== ACO2 Aconitate hydratase 2, mitochondrial, Arabidopsis thaliana ==

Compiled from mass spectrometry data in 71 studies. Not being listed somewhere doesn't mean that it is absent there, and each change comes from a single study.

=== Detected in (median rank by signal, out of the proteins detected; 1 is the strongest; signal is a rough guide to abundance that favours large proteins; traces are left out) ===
  root [#160 of 4800 (7 studies, 91 to 460)]
  cell suspension culture [#190 of 4800 (1 study)]
  mature pollen [#310 of 3700 (1 study)]
  leaf epidermis (Arabidopsis thaliana with Fusarium graminearum) [#340 of 3600 (1 study)]
  shoot [#360 of 4100 (6 studies, 78 to 780)]
  seedling (Arabidopsis thaliana with Actinacidiphila bryophytorum) [#310 of 2400 (1 study)]
  seedling [#410 of 3800 (20 studies, middle half 270 to 730)]
  leaf epidermis [#400 of 3700 (1 study)]
  seedling (Arabidopsis thaliana with Actinacidiphila cocklensis) [#330 of 2400 (1 study)]
  whole plant [#550 of 4600 (5 studies, 190 to 3000)]
  leaf [#420 of 2300 (16 studies, middle half 340 to 550)]
  rosette [#650 of 3100 (4 studies, 440 to 1800)]
  cultured cells [#690 of 3500 (3 studies, 200 to 860)]
  seed [#2500 of 7800 (1 study)]
  embryo [#1300 of 1900 (1 study)]
  dry seed [#1600 of 2800 (1 study)]

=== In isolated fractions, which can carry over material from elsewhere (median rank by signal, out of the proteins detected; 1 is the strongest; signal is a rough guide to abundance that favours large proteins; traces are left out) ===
  hypocotyl, cytosol [#98 of 2900 (1 study)]
  cotyledon, soluble fraction [#79 of 1800 (1 study)]
  pollen, mitochondria [#65 of 880 (1 study)]
  cultured cells, clathrin-coated vesicles [#350 of 3400 (1 study)]
  cell suspension culture, soluble fraction [#480 of 6000 (1 study)]
  hypocotyl, membranes [#230 of 910 (1 study)]
  leaf apoplast, apoplastic fluid (Arabidopsis thaliana with Albugo laibachii) [#360 of 2000 (1 study)]
  leaf apoplast, apoplastic fluid (Arabidopsis thaliana with Albugo candida) [#470 of 2000 (1 study)]
  leaf apoplast, apoplastic fluid [#520 of 1800 (1 study)]

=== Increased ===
  roots of Arabidopsis thaliana seedlings | G. diazotrophicus PAL5 volatiles (21 days) vs no volatiles | 3.2x (n=3)
  rosettes of Arabidopsis thaliana Col-0 plants grown in 12 h light/12 h dark | 90 min twilight vs 0 min twilight in wild type | 1.6x (n=4)
  seeds of Arabidopsis thaliana Col-0 | 72 h vs 48 h after imbibition | 17x (n=3)
  whole seedlings of Arabidopsis thaliana Col-0 grown 3 days in the dark | 72 h white light vs 0 h (etiolated) | 1.8x (n=3)
  whole seedlings of Arabidopsis thaliana Col-0 grown 3 days in the dark | 96 h white light vs 0 h (etiolated) | 1.8x (n=3)
  whole Arabidopsis thaliana plants | var1-1 mutant vs wild type, under cold stress at 12 °C | 2x (n=3)

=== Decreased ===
  seeds of Arabidopsis thaliana accession Cvi-0 vs seeds of Arabidopsis thaliana accession Col-0 | Cvi-0 vs Col-0, imbibed seeds, monosomal fraction | 3.4x (n=3)
  seeds of Arabidopsis thaliana accession Cvi-0 vs seeds of Arabidopsis thaliana accession Col-0 | Cvi-0 vs Col-0, imbibed seeds, polysomal fraction | 2.3x (n=3)

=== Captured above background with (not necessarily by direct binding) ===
  streptavidin pull-downs of mitochondria from Arabidopsis thaliana root cell cultures | MTF BirA mitochondrial pull-down vs wild-type control pull-down | 4x (n=3)
  mRACE affinity purifications from Arabidopsis thaliana root cultures | mRACE pull-down of MTF-labelled mitochondria vs wild-type negative control, root cultures | 3.8x (n=3)
  mRACE affinity purifications from seedlings of Arabidopsis thaliana | mRACE pull-down of MTF-labelled mitochondria vs wild-type negative control, seedlings | 7.8x (n=4)
  streptavidin pull-downs of biotinylated proteins from Arabidopsis thaliana seedlings | Turbo-FMT pull-down vs Turbo-YFP pull-down | 2.4x (n=3)

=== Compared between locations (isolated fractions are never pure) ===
  Arabidopsis thaliana | purified trichomes vs trichome-depleted leaf | 3.3x lower (n=4)

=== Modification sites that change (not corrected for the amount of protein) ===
  K118 ubiquitination (K-ε-GG) (Q41931): 10-day-old Arabidopsis thaliana seedlings | dexamethasone (10 µM, 6 h, VND7 induction) vs mock, in VND7-VP16-GR line | 1.8x lower (n=4)
  K6 ubiquitination (K-ε-GG) (Q41931): 10-day-old Arabidopsis thaliana seedlings | dexamethasone (10 µM, 6 h, VND7 induction) vs mock, in VND7-VP16-GR line | 2.3x lower (n=4)